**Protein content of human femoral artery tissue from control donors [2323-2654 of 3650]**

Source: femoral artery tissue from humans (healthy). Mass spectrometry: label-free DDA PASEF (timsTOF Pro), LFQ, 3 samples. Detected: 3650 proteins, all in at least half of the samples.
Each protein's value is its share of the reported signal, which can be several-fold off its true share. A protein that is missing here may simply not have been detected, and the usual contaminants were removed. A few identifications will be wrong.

| rank | gene name | name | abundance (ppm) | seen in |
| --- | --- | --- | --- | --- |
| 2323 | ITLN1 | Intelectin-1 | 27 | 3/3 |
| 2324 | TRIP12 | E3 ubiquitin-protein ligase TRIP12 | 27 | 3/3 |
| 2325 | TACC1 | Transforming acidic coiled-coil-containing protein 1 | 26 | 3/3 |
| 2326 | NME3 | Nucleoside diphosphate kinase 3 | 26 | 3/3 |
| 2327 | RAP1GDS1 | Rap1 GTPase-GDP dissociation stimulator 1 | 26 | 3/3 |
| 2328 | HSPH1 | Heat shock protein 105 kDa | 26 | 3/3 |
| 2329 | IQGAP2 | Ras GTPase-activating-like protein IQGAP2 | 26 | 3/3 |
| 2330 | MAPK14 | Mitogen-activated protein kinase 14 | 26 | 3/3 |
| 2331 | CAB39L | Calcium-binding protein 39-like | 26 | 2/3 |
| 2332 | TSC22D1 | TSC22 domain family protein 1 | 26 | 3/3 |
| 2333 | LMAN2L | VIP36-like protein | 26 | 2/3 |
| 2334 | CHID1 | Chitinase domain-containing protein 1 | 26 | 3/3 |
| 2335 | ACADS | Short-chain specific acyl-CoA dehydrogenase, mitochondrial | 26 | 3/3 |
| 2336 | HLA-DPB1 | HLA class II histocompatibility antigen, DP beta 1 chain | 26 | 3/3 |
| 2337 | NTPCR | Cancer-related nucleoside-triphosphatase | 26 | 3/3 |
| 2338 | WASF2 | Actin-binding protein WASF2 | 26 | 2/3 |
| 2339 | PDK3 | [Pyruvate dehydrogenase (acetyl-transferring)] kinase isozyme 3, mitochondrial | 26 | 3/3 |
| 2340 | STAM | Signal transducing adapter molecule 1 | 26 | 3/3 |
| 2341 | PRXL2A | Peroxiredoxin-like 2A | 26 | 3/3 |
| 2342 | PCOLCE2 | Procollagen C-endopeptidase enhancer 2 | 26 | 3/3 |
| 2343 | KPNA1 | Importin subunit alpha-5 | 26 | 3/3 |
| 2344 | EHBP1L1 | EH domain-binding protein 1-like protein 1 | 26 | 3/3 |
| 2345 | ARL2 | ADP-ribosylation factor-like protein 2 | 26 | 3/3 |
| 2346 | POFUT1 | GDP-fucose protein O-fucosyltransferase 1 | 26 | 3/3 |
| 2347 | CALHM5 | Calcium homeostasis modulator protein 5 | 26 | 3/3 |
| 2348 | RAB12 | Ras-related protein Rab-12 | 26 | 3/3 |
| 2349 | SMOC1 | SPARC-related modular calcium-binding protein 1 | 26 | 3/3 |
| 2350 | MYO1E | Unconventional myosin-Ie | 26 | 3/3 |
| 2351 | RNASET2 | Ribonuclease T2 | 26 | 3/3 |
| 2352 | NIPSNAP1 | Protein NipSnap homolog 1 | 25 | 3/3 |
| 2353 | COPS7A | COP9 signalosome complex subunit 7a | 25 | 3/3 |
| 2354 | GMPPA | Mannose-1-phosphate guanylyltransferase regulatory subunit alpha | 25 | 3/3 |
| 2355 | SKIC2 | Superkiller complex protein 2 | 25 | 3/3 |
| 2356 | FAM114A2 | Protein FAM114A2 | 25 | 3/3 |
| 2357 | PDCD4 | Programmed cell death protein 4 | 25 | 3/3 |
| 2358 | THUMPD1 | THUMP domain-containing protein 1 | 25 | 3/3 |
| 2359 | COPZ1 | Coatomer subunit zeta-1 | 25 | 3/3 |
| 2360 | MEMO1 | Protein MEMO1 | 25 | 3/3 |
| 2361 | COL8A2 | Collagen alpha-2(VIII) chain | 25 | 3/3 |
| 2362 | TRADD | Tumor necrosis factor receptor type 1-associated DEATH domain protein | 25 | 3/3 |
| 2363 | SPEG | Striated muscle preferentially expressed protein kinase | 25 | 2/3 |
| 2364 | CYRIA | CYFIP-related Rac1 interactor A | 25 | 3/3 |
| 2365 | LHPP | Phospholysine phosphohistidine inorganic pyrophosphate phosphatase | 25 | 3/3 |
| 2366 | AP3D1 | AP-3 complex subunit delta-1 | 25 | 3/3 |
| 2367 | KRAS | GTPase KRas | 25 | 2/3 |
| 2368 | PPME1 | Protein phosphatase methylesterase 1 | 25 | 3/3 |
| 2369 | RNF7 | RING-box protein 2 | 25 | 3/3 |
| 2370 | PTGES2 | Prostaglandin E synthase 2 | 25 | 3/3 |
| 2371 | NRM | Nurim | 25 | 3/3 |
| 2372 | PRKCD | Protein kinase C delta type | 25 | 3/3 |
| 2373 | MPZL1 | Myelin protein zero-like protein 1 | 25 | 3/3 |
| 2374 | SH3PXD2B | SH3 and PX domain-containing protein 2B | 25 | 3/3 |
| 2375 | RABEP1 | Rab GTPase-binding effector protein 1 | 25 | 2/3 |
| 2376 | AFDN | Afadin | 25 | 3/3 |
| 2377 | DCLK1 | Serine/threonine-protein kinase DCLK1 | 25 | 3/3 |
| 2378 | CAMK1 | Calcium/calmodulin-dependent protein kinase type 1 | 25 | 3/3 |
| 2379 | ITSN1 | Intersectin-1 | 25 | 3/3 |
| 2380 | MTMR9 | Myotubularin-related protein 9 | 25 | 3/3 |
| 2381 | MPDU1 | Mannose-P-dolichol utilization defect 1 protein | 25 | 3/3 |
| 2382 | MX1 | Interferon-induced GTP-binding protein Mx1 | 25 | 2/3 |
| 2383 | MRE11 | Double-strand break repair protein MRE11 | 25 | 3/3 |
| 2384 | RRAS2 | Ras-related protein R-Ras2 | 24 | 3/3 |
| 2385 | HINT3 | Adenosine 5'-monophosphoramidase HINT3 | 24 | 3/3 |
| 2386 | GSTM5 | Glutathione S-transferase Mu 5 | 24 | 2/3 |
| 2387 | PLPP3 | Phospholipid phosphatase 3 | 24 | 3/3 |
| 2388 | ZC3HAV1 | Zinc finger CCCH-type antiviral protein 1 | 24 | 3/3 |
| 2389 | CTSH | Pro-cathepsin H | 24 | 3/3 |
| 2390 | GIT1 | ARF GTPase-activating protein GIT1 | 24 | 3/3 |
| 2391 | FAHD2A/FAHD2B | Oxaloacetate tautomerase FAHD2A, mitochondrial | 24 | 3/3 |
| 2392 | UBXN6 | UBX domain-containing protein 6 | 24 | 3/3 |
| 2393 | WASHC5 | WASH complex subunit 5 | 24 | 3/3 |
| 2394 | STX4 | Syntaxin-4 | 24 | 3/3 |
| 2395 | DLGAP4 | Disks large-associated protein 4 | 24 | 3/3 |
| 2396 | TIMM13 | Mitochondrial import inner membrane translocase subunit Tim13 | 24 | 3/3 |
| 2397 | RELA | Transcription factor p65 | 24 | 3/3 |
| 2398 | NDRG3 | Protein NDRG3 | 24 | 3/3 |
| 2399 | WDR13 | WD repeat-containing protein 13 | 24 | 3/3 |
| 2400 | TNR | Tenascin-R | 24 | 2/3 |
| 2401 | GBA1 | Lysosomal acid glucosylceramidase | 24 | 3/3 |
| 2402 | BTF3L4 | Transcription factor BTF3 homolog 4 | 24 | 3/3 |
| 2403 | BST2 | Bone marrow stromal antigen 2 | 24 | 3/3 |
| 2404 | UROD | Uroporphyrinogen decarboxylase | 24 | 3/3 |
| 2405 | XPO7 | Exportin-7 | 24 | 3/3 |
| 2406 | ZNF207 | BUB3-interacting and GLEBS motif-containing protein ZNF207 | 24 | 3/3 |
| 2407 | CASK | Peripheral plasma membrane protein CASK | 24 | 3/3 |
| 2408 | PDE4D | 3',5'-cyclic-AMP phosphodiesterase 4D | 24 | 2/3 |
| 2409 | DPP7 | Dipeptidyl peptidase 2 | 24 | 3/3 |
| 2410 | F7 | Coagulation factor VII | 24 | 2/3 |
| 2411 | CCDC6 | Coiled-coil domain-containing protein 6 | 24 | 3/3 |
| 2412 | KLC4 | Kinesin light chain 4 | 24 | 3/3 |
| 2413 | GSDME | Gasdermin-E | 24 | 3/3 |
| 2414 | MEAK7 | MTOR-associated protein MEAK7 | 24 | 3/3 |
| 2415 | RER1 | Protein RER1 | 24 | 2/3 |
| 2416 | KRT18 | Keratin, type I cytoskeletal 18 | 24 | 2/3 |
| 2417 | MAP2K2 | Dual specificity mitogen-activated protein kinase kinase 2 | 24 | 3/3 |
| 2418 | PANK4 | 4'-phosphopantetheine phosphatase | 24 | 3/3 |
| 2419 | NUP93 | Nuclear pore complex protein Nup93 | 24 | 3/3 |
| 2420 | LRPAP1 | Alpha-2-macroglobulin receptor-associated protein | 24 | 3/3 |
| 2421 | TIMM9 | Mitochondrial import inner membrane translocase subunit Tim9 | 24 | 3/3 |
| 2422 | CASQ2 | Calsequestrin-2 | 24 | 2/3 |
| 2423 | MFF | Mitochondrial fission factor | 24 | 3/3 |
| 2424 | SELENOT | Thioredoxin reductase-like selenoprotein T | 24 | 3/3 |
| 2425 | PRKAB2 | 5'-AMP-activated protein kinase subunit beta-2 | 23 | 3/3 |
| 2426 | C12orf57 | Protein C10 | 23 | 3/3 |
| 2427 | PARVB | Beta-parvin | 23 | 3/3 |
| 2428 | TBL2 | Transducin beta-like protein 2 | 23 | 3/3 |
| 2429 | EFTUD2 | 116 kDa U5 small nuclear ribonucleoprotein component | 23 | 3/3 |
| 2430 | NUDT4 | Diphosphoinositol polyphosphate phosphohydrolase 2 | 23 | 3/3 |
| 2431 | RAB3GAP1 | Rab3 GTPase-activating protein catalytic subunit | 23 | 3/3 |
| 2432 | SART1 | U4/U6.U5 tri-snRNP-associated protein 1 | 23 | 2/3 |
| 2433 | EIF3H | Eukaryotic translation initiation factor 3 subunit H | 23 | 3/3 |
| 2434 | NECAP2 | Adaptin ear-binding coat-associated protein 2 | 23 | 2/3 |
| 2435 | ACADL | Long-chain specific acyl-CoA dehydrogenase, mitochondrial | 23 | 2/3 |
| 2436 | SEL1L | Protein sel-1 homolog 1 | 23 | 3/3 |
| 2437 | UBA5 | Ubiquitin-like modifier-activating enzyme 5 | 23 | 3/3 |
| 2438 | ATP6V1C1 | V-type proton ATPase subunit C 1 | 23 | 3/3 |
| 2439 | SH3KBP1 | SH3 domain-containing kinase-binding protein 1 | 23 | 3/3 |
| 2440 | VCAM1 | Vascular cell adhesion protein 1 | 23 | 3/3 |
| 2441 | AMPD2 | AMP deaminase 2 | 23 | 3/3 |
| 2442 | GTF2I | General transcription factor II-I | 23 | 3/3 |
| 2443 | DAB2 | Disabled homolog 2 | 23 | 3/3 |
| 2444 | SNAPIN | SNARE-associated protein Snapin | 23 | 3/3 |
| 2445 | IFI35 | Interferon-induced 35 kDa protein | 23 | 3/3 |
| 2446 | GCA | Grancalcin | 23 | 3/3 |
| 2447 | NEK9 | Serine/threonine-protein kinase Nek9 | 23 | 3/3 |
| 2448 | LOX | Protein-lysine 6-oxidase | 23 | 3/3 |
| 2449 | MAN2C1 | Alpha-mannosidase 2C1 | 23 | 3/3 |
| 2450 | ACAD9 | Complex I assembly factor ACAD9, mitochondrial | 23 | 3/3 |
| 2451 | CLIC2 | Chloride intracellular channel protein 2 | 23 | 3/3 |
| 2452 | EXOC4 | Exocyst complex component 4 | 23 | 3/3 |
| 2453 | SPTB | Spectrin beta chain, erythrocytic | 23 | 3/3 |
| 2454 | PTPN1 | Tyrosine-protein phosphatase non-receptor type 1 | 23 | 3/3 |
| 2455 | PPP1CA | Serine/threonine-protein phosphatase PP1-alpha catalytic subunit | 23 | 3/3 |
| 2456 | SLIT3 | Slit homolog 3 protein | 23 | 2/3 |
| 2457 | EMC2 | ER membrane protein complex subunit 2 | 23 | 3/3 |
| 2458 | DKK3 | Dickkopf-related protein 3 | 23 | 3/3 |
| 2459 | PRTN3 | Myeloblastin | 23 | 3/3 |
| 2460 | SERBP1 | SERPINE1 mRNA-binding protein 1 | 23 | 3/3 |
| 2461 | NCLN | BOS complex subunit NCLN | 23 | 3/3 |
| 2462 | TBL1XR1 | F-box-like/WD repeat-containing protein TBL1XR1 | 23 | 3/3 |
| 2463 | PRPSAP2 | Phosphoribosyl pyrophosphate synthase-associated protein 2 | 23 | 3/3 |
| 2464 | RBM14 | RNA-binding protein 14 | 23 | 3/3 |
| 2465 | IDH3G | Isocitrate dehydrogenase [NAD] subunit gamma, mitochondrial | 23 | 3/3 |
| 2466 | CD46 | Membrane cofactor protein | 23 | 2/3 |
| 2467 | SNF8 | Vacuolar-sorting protein SNF8 | 23 | 3/3 |
| 2468 | GALT | Galactose-1-phosphate uridylyltransferase | 23 | 3/3 |
| 2469 | STXBP1 | Syntaxin-binding protein 1 | 23 | 3/3 |
| 2470 | SPCS1 | Signal peptidase complex subunit 1 | 23 | 2/3 |
| 2471 | CYBC1 | Cytochrome b-245 chaperone 1 | 23 | 3/3 |
| 2472 | TIGAR | Fructose-2,6-bisphosphatase TIGAR | 23 | 3/3 |
| 2473 | ATG7 | Ubiquitin-like modifier-activating enzyme ATG7 | 23 | 3/3 |
| 2474 | VPS37B | Vacuolar protein sorting-associated protein 37B | 23 | 3/3 |
| 2475 | HOOK3 | Protein Hook homolog 3 | 22 | 3/3 |
| 2476 | VPS45 | Vacuolar protein sorting-associated protein 45 | 22 | 3/3 |
| 2477 | NDUFS5 | NADH dehydrogenase [ubiquinone] iron-sulfur protein 5 | 22 | 3/3 |
| 2478 | GATM | Glycine amidinotransferase, mitochondrial | 22 | 3/3 |
| 2479 | TMEM245 | Transmembrane protein 245 | 22 | 3/3 |
| 2480 | VPS36 | Vacuolar protein-sorting-associated protein 36 | 22 | 3/3 |
| 2481 | DYNLT1 | Dynein light chain Tctex-type 1 | 22 | 3/3 |
| 2482 | MTX1 | Metaxin-1 | 22 | 3/3 |
| 2483 | GIMAP4 | GTPase IMAP family member 4 | 22 | 3/3 |
| 2484 | KCNAB1 | Voltage-gated potassium channel subunit beta-1 | 22 | 2/3 |
| 2485 | ACBD3 | Golgi resident protein GCP60 | 22 | 3/3 |
| 2486 | PTGR2 | Prostaglandin reductase 2 | 22 | 3/3 |
| 2487 | GNPNAT1 | Glucosamine 6-phosphate N-acetyltransferase | 22 | 3/3 |
| 2488 | PDIA5 | Protein disulfide-isomerase A5 | 22 | 3/3 |
| 2489 | PYCARD | Apoptosis-associated speck-like protein containing a CARD | 22 | 3/3 |
| 2490 | RAB27A | Ras-related protein Rab-27A | 22 | 3/3 |
| 2491 | CAND2 | Cullin-associated NEDD8-dissociated protein 2 | 22 | 2/3 |
| 2492 | AGTRAP | Type-1 angiotensin II receptor-associated protein | 22 | 2/3 |
| 2493 | CHORDC1 | Cysteine and histidine-rich domain-containing protein 1 | 22 | 3/3 |
| 2494 | UFD1 | Ubiquitin recognition factor in ER-associated degradation protein 1 | 22 | 2/3 |
| 2495 | DIP2C | Disco-interacting protein 2 homolog C | 22 | 3/3 |
| 2496 | PTGFRN | Prostaglandin F2 receptor negative regulator | 22 | 3/3 |
| 2497 | RPA2 | Replication protein A 32 kDa subunit | 22 | 3/3 |
| 2498 | SLC44A1 | Choline transporter-like protein 1 | 22 | 3/3 |
| 2499 | MYCBP | c-Myc-binding protein | 22 | 3/3 |
| 2500 | ISCU | Iron-sulfur cluster assembly enzyme ISCU | 22 | 3/3 |
| 2501 | EIF2S2 | Eukaryotic translation initiation factor 2 subunit 2 | 22 | 3/3 |
| 2502 | RHOB | Rho-related GTP-binding protein RhoB | 22 | 3/3 |
| 2503 | NUP98 | Nuclear pore complex protein Nup98-Nup96 | 22 | 3/3 |
| 2504 | VPS26B | Vacuolar protein sorting-associated protein 26B | 22 | 3/3 |
| 2505 | ECHDC1 | Ethylmalonyl-CoA decarboxylase | 22 | 3/3 |
| 2506 | CRAT | Carnitine O-acetyltransferase | 22 | 3/3 |
| 2507 | NADK2 | NAD kinase 2, mitochondrial | 22 | 3/3 |
| 2508 | PNPT1 | Polyribonucleotide nucleotidyltransferase 1, mitochondrial | 22 | 2/3 |
| 2509 | PRKCA | Protein kinase C alpha type | 21 | 3/3 |
| 2510 | LTF | Lactotransferrin | 21 | 3/3 |
| 2511 | NDUFB5 | NADH dehydrogenase [ubiquinone] 1 beta subcomplex subunit 5, mitochondrial | 21 | 2/3 |
| 2512 | SUOX | Sulfite oxidase, mitochondrial | 21 | 3/3 |
| 2513 | NMT1 | Glycylpeptide N-tetradecanoyltransferase 1 | 21 | 3/3 |
| 2514 | SERINC1 | Serine incorporator 1 | 21 | 2/3 |
| 2515 | MTX2 | Metaxin-2 | 21 | 3/3 |
| 2516 | LACTB2 | Endoribonuclease LACTB2 | 21 | 3/3 |
| 2517 | MTURN | Maturin | 21 | 2/3 |
| 2518 | VAC14 | Protein VAC14 homolog | 21 | 3/3 |
| 2519 | CDK5RAP3 | CDK5 regulatory subunit-associated protein 3 | 21 | 3/3 |
| 2520 | SELENOF | Selenoprotein F | 21 | 2/3 |
| 2521 | NCS1 | Neuronal calcium sensor 1 | 21 | 3/3 |
| 2522 | STRN | Striatin | 21 | 3/3 |
| 2523 | ICAM1 | Intercellular adhesion molecule 1 | 21 | 3/3 |
| 2524 | PTPRK | Receptor-type tyrosine-protein phosphatase kappa | 21 | 2/3 |
| 2525 | EXOC2 | Exocyst complex component 2 | 21 | 3/3 |
| 2526 | DPYD | Dihydropyrimidine dehydrogenase [NADP(+)] | 21 | 3/3 |
| 2527 | KIRREL1 | Kin of IRRE-like protein 1 | 21 | 3/3 |
| 2528 | SPTA1 | Spectrin alpha chain, erythrocytic 1 | 21 | 3/3 |
| 2529 | SRP54 | Signal recognition particle subunit SRP54 | 21 | 3/3 |
| 2530 | ETFDH | Electron transfer flavoprotein-ubiquinone oxidoreductase, mitochondrial | 21 | 3/3 |
| 2531 | PPIL3 | Peptidyl-prolyl cis-trans isomerase-like 3 | 21 | 3/3 |
| 2532 | NT5DC3 | 5'-nucleotidase domain-containing protein 3 | 21 | 3/3 |
| 2533 | MAPK9 | Mitogen-activated protein kinase 9 | 21 | 3/3 |
| 2534 | PPP6C | Serine/threonine-protein phosphatase 6 catalytic subunit | 21 | 3/3 |
| 2535 | USP7 | Ubiquitin carboxyl-terminal hydrolase 7 | 21 | 3/3 |
| 2536 | COPS7B | COP9 signalosome complex subunit 7b | 21 | 3/3 |
| 2537 | PTGS1 | Prostaglandin G/H synthase 1 | 21 | 3/3 |
| 2538 | CETN2 | Centrin-2 | 21 | 2/3 |
| 2539 | CARM1 | Histone-arginine methyltransferase CARM1 | 21 | 3/3 |
| 2540 | TSPAN2 | Tetraspanin-2 | 21 | 2/3 |
| 2541 | TNFSF13 | Tumor necrosis factor ligand superfamily member 13 | 21 | 2/3 |
| 2542 | INPPL1 | Phosphatidylinositol 3,4,5-trisphosphate 5-phosphatase 2 | 21 | 3/3 |
| 2543 | FAF2 | FAS-associated factor 2 | 21 | 3/3 |
| 2544 | SEC23IP | SEC23-interacting protein | 21 | 3/3 |
| 2545 | SNX17 | Sorting nexin-17 | 21 | 3/3 |
| 2546 | PLSCR4 | Phospholipid scramblase 4 | 21 | 2/3 |
| 2547 | AGA | N(4)-(beta-N-acetylglucosaminyl)-L-asparaginase | 21 | 3/3 |
| 2548 | NOMO2/NOMO3/NOMO1 | BOS complex subunit NOMO2 | 21 | 3/3 |
| 2549 | MGLL | Monoglyceride lipase | 21 | 3/3 |
| 2550 | ECPAS | Proteasome adapter and scaffold protein ECM29 | 21 | 3/3 |
| 2551 | PRPF8 | Pre-mRNA-processing-splicing factor 8 | 21 | 3/3 |
| 2552 | NFIA | Nuclear factor 1 A-type | 21 | 3/3 |
| 2553 | SUGT1 | Protein SGT1 homolog | 21 | 3/3 |
| 2554 | SYNJ2BP | Synaptojanin-2-binding protein | 21 | 3/3 |
| 2555 | DNAJC13 | DnaJ homolog subfamily C member 13 | 21 | 3/3 |
| 2556 | COX20 | Cytochrome c oxidase assembly protein COX20, mitochondrial | 21 | 3/3 |
| 2557 | EOGT | EGF domain-specific O-linked N-acetylglucosamine transferase | 21 | 3/3 |
| 2558 | PAPSS2 | Bifunctional 3'-phosphoadenosine 5'-phosphosulfate synthase 2 | 20 | 3/3 |
| 2559 | PPP2R5E | Serine/threonine-protein phosphatase 2A 56 kDa regulatory subunit epsilon isoform | 20 | 3/3 |
| 2560 | SMAD4 | Mothers against decapentaplegic homolog 4 | 20 | 3/3 |
| 2561 | LSS | Lanosterol synthase | 20 | 3/3 |
| 2562 | ERLIN1 | Erlin-1 | 20 | 3/3 |
| 2563 | IFIT1 | Antiviral innate immune response effector IFIT1 | 20 | 3/3 |
| 2564 | GCSH | Glycine cleavage system H protein, mitochondrial | 20 | 2/3 |
| 2565 | MTMR6 | Phosphatidylinositol-3,5-bisphosphate 3-phosphatase MTMR6 | 20 | 3/3 |
| 2566 | AKR1C2 | Aldo-keto reductase family 1 member C2 | 20 | 3/3 |
| 2567 | KPNA3 | Importin subunit alpha-4 | 20 | 3/3 |
| 2568 | ATP6V1D | V-type proton ATPase subunit D | 20 | 3/3 |
| 2569 | SOWAHC | Ankyrin repeat domain-containing protein SOWAHC | 20 | 2/3 |
| 2570 | COL4A6 | Collagen alpha-6(IV) chain | 20 | 2/3 |
| 2571 | EIF2B5 | Translation initiation factor eIF2B subunit epsilon | 20 | 3/3 |
| 2572 | PI16 | Peptidase inhibitor 16 | 20 | 3/3 |
| 2573 | GMPS | GMP synthase [glutamine-hydrolyzing] | 20 | 3/3 |
| 2574 | P4HA1 | Prolyl 4-hydroxylase subunit alpha-1 | 20 | 3/3 |
| 2575 | GCN1 | Stalled ribosome sensor GCN1 | 20 | 3/3 |
| 2576 | PLAT | Tissue-type plasminogen activator | 20 | 3/3 |
| 2577 | RHOT1 | Mitochondrial Rho GTPase 1 | 20 | 3/3 |
| 2578 | PI4KA | Phosphatidylinositol 4-kinase alpha | 20 | 3/3 |
| 2579 | LTBP3 | Latent-transforming growth factor beta-binding protein 3 | 20 | 3/3 |
| 2580 | MAP2K4 | Dual specificity mitogen-activated protein kinase kinase 4 | 20 | 3/3 |
| 2581 | GSDMD | Gasdermin-D | 20 | 3/3 |
| 2582 | CHP1 | Calcineurin B homologous protein 1 | 20 | 3/3 |
| 2583 | COG2 | Conserved oligomeric Golgi complex subunit 2 | 20 | 2/3 |
| 2584 | TM9SF4 | Transmembrane 9 superfamily member 4 | 20 | 3/3 |
| 2585 | PLSCR3 | Phospholipid scramblase 3 | 20 | 3/3 |
| 2586 | SCPEP1 | Retinoid-inducible serine carboxypeptidase | 20 | 3/3 |
| 2587 | H1-5 | Histone H1.5 | 20 | 2/3 |
| 2588 | SCAMP1 | Secretory carrier-associated membrane protein 1 | 20 | 3/3 |
| 2589 | PDS5B | Sister chromatid cohesion protein PDS5 homolog B | 20 | 3/3 |
| 2590 | DEGS1 | Sphingolipid delta(4)-desaturase DES1 | 20 | 3/3 |
| 2591 | ZNRD2 | Protein ZNRD2 | 20 | 3/3 |
| 2592 | ACADSB | Short/branched chain specific acyl-CoA dehydrogenase, mitochondrial | 20 | 3/3 |
| 2593 | NFIC | Nuclear factor 1 C-type | 20 | 2/3 |
| 2594 | THRAP3 | Thyroid hormone receptor-associated protein 3 | 20 | 3/3 |
| 2595 | GNL1 | Guanine nucleotide-binding protein-like 1 | 20 | 3/3 |
| 2596 | LRRC40 | Leucine-rich repeat-containing protein 40 | 20 | 3/3 |
| 2597 | TFAM | Transcription factor A, mitochondrial | 20 | 3/3 |
| 2598 | DGKA | Diacylglycerol kinase alpha | 20 | 3/3 |
| 2599 | PSMB9 | Proteasome subunit beta type-9 | 20 | 3/3 |
| 2600 | NUP155 | Nuclear pore complex protein Nup155 | 20 | 3/3 |
| 2601 | TGFB1 | Transforming growth factor beta-1 proprotein | 20 | 3/3 |
| 2602 | NUDT2 | Bis(5'-nucleosyl)-tetraphosphatase [asymmetrical] | 20 | 3/3 |
| 2603 | GCLM | Glutamate--cysteine ligase regulatory subunit | 20 | 3/3 |
| 2604 | DPM1 | Dolichol-phosphate mannosyltransferase subunit 1 | 20 | 3/3 |
| 2605 | GSTZ1 | Maleylacetoacetate isomerase | 20 | 3/3 |
| 2606 | GLA | Alpha-galactosidase A | 20 | 2/3 |
| 2607 | DAAM2 | Disheveled-associated activator of morphogenesis 2 | 20 | 2/3 |
| 2608 | WASHC4 | WASH complex subunit 4 | 20 | 3/3 |
| 2609 | CPVL | Probable serine carboxypeptidase CPVL | 20 | 3/3 |
| 2610 | DRG1 | Developmentally-regulated GTP-binding protein 1 | 19 | 3/3 |
| 2611 | NCK2 | Cytoplasmic protein NCK2 | 19 | 3/3 |
| 2612 | SEPHS1 | Selenide, water dikinase 1 | 19 | 3/3 |
| 2613 | CTPS2 | CTP synthase 2 | 19 | 3/3 |
| 2614 | DCUN1D1 | DCN1-like protein 1 | 19 | 3/3 |
| 2615 | HSPB2 | Heat shock protein beta-2 | 19 | 3/3 |
| 2616 | OXR1 | Oxidation resistance protein 1 | 19 | 3/3 |
| 2617 | POLR2B | DNA-directed RNA polymerase II subunit RPB2 | 19 | 3/3 |
| 2618 | PACS1 | Phosphofurin acidic cluster sorting protein 1 | 19 | 3/3 |
| 2619 | MARCKS | Myristoylated alanine-rich C-kinase substrate | 19 | 3/3 |
| 2620 | CUL4A | Cullin-4A | 19 | 3/3 |
| 2621 | DCPS | m7GpppX diphosphatase | 19 | 3/3 |
| 2622 | PTPRG | Receptor-type tyrosine-protein phosphatase gamma | 19 | 3/3 |
| 2623 | ADH4 | All-trans-retinol dehydrogenase [NAD(+)] ADH4 | 19 | 2/3 |
| 2624 | EPPK1 | Epiplakin | 19 | 2/3 |
| 2625 | NDUFB10 | NADH dehydrogenase [ubiquinone] 1 beta subcomplex subunit 10 | 19 | 2/3 |
| 2626 | SARS2 | Serine--tRNA ligase, mitochondrial | 19 | 2/3 |
| 2627 | IGF2R | Cation-independent mannose-6-phosphate receptor | 19 | 3/3 |
| 2628 | DNAJB6 | DnaJ homolog subfamily B member 6 | 19 | 3/3 |
| 2629 | SF3B4 | Splicing factor 3B subunit 4 | 19 | 2/3 |
| 2630 | FNTA | Protein farnesyltransferase/geranylgeranyltransferase type-1 subunit alpha | 19 | 3/3 |
| 2631 | FECH | Ferrochelatase, mitochondrial | 19 | 2/3 |
| 2632 | CDH1 | Cadherin-1 | 19 | 2/3 |
| 2633 | PRMT5 | Protein arginine N-methyltransferase 5 | 19 | 3/3 |
| 2634 | WASHC2C | WASH complex subunit 2C | 19 | 3/3 |
| 2635 | SEC62 | Translocation protein SEC62 | 19 | 3/3 |
| 2636 | GSTT2B/GSTT2 | Glutathione S-transferase theta-2B | 19 | 3/3 |
| 2637 | TUBG1/TUBG2 | Tubulin gamma-1 chain | 19 | 3/3 |
| 2638 | UBE4A | Ubiquitin conjugation factor E4 A | 19 | 3/3 |
| 2639 | MPP1 | 55 kDa erythrocyte membrane protein | 19 | 3/3 |
| 2640 | EIF2AK2 | Interferon-induced, double-stranded RNA-activated protein kinase | 19 | 3/3 |
| 2641 | MASP1 | Mannan-binding lectin serine protease 1 | 19 | 2/3 |
| 2642 | UAP1 | UDP-N-acetylhexosamine pyrophosphorylase | 19 | 3/3 |
| 2643 | TIMM44 | Mitochondrial import inner membrane translocase subunit TIM44 | 19 | 3/3 |
| 2644 | ARHGEF1 | Rho guanine nucleotide exchange factor 1 | 19 | 3/3 |
| 2645 | EML3 | Echinoderm microtubule-associated protein-like 3 | 19 | 3/3 |
| 2646 | GAS6 | Growth arrest-specific protein 6 | 19 | 3/3 |
| 2647 | FARP1 | FERM, ARHGEF and pleckstrin domain-containing protein 1 | 19 | 3/3 |
| 2648 | OPTN | Optineurin | 19 | 3/3 |
| 2649 | CRTAC1 | Cartilage acidic protein 1 | 19 | 3/3 |
| 2650 | PREPL | Prolyl endopeptidase-like | 19 | 3/3 |
| 2651 | DPM3 | Dolichol-phosphate mannosyltransferase subunit 3 | 19 | 3/3 |
| 2652 | COMMD8 | COMM domain-containing protein 8 | 19 | 3/3 |
| 2653 | GRPEL1 | GrpE protein homolog 1, mitochondrial | 19 | 3/3 |
| 2654 | SNX27 | Sorting nexin-27 | 19 | 3/3 |